== Persistent organic pollutants in human subcutaneous versus visceral adipose tissue in adolescents with severe obesity ==

Abdominal subcutaneous and omental (visceral) fat were taken from the same adolescents during bariatric surgery. Both were analysed by targeted gas chromatography with high-resolution mass spectrometry for a panel of persistent organic pollutants. The comparison asks whether these fat-seeking chemicals are stored differently in the two fat depots.

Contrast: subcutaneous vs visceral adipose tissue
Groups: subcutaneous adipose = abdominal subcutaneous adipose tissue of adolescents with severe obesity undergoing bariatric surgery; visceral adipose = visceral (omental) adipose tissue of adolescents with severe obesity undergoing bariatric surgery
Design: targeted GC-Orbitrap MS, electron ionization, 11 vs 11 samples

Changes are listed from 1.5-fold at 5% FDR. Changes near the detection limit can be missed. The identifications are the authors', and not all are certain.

Of 9 compounds compared, 1 was higher and none lower in “subcutaneous adipose” than in “visceral adipose”.

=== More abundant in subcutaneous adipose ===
PCB 28: 3.1x, q=0.004.

PCB 28, a lightly chlorinated PCB, is more concentrated in subcutaneous than in visceral fat. The difference is broadly consistent across individuals. Only a small targeted panel of compounds was tested.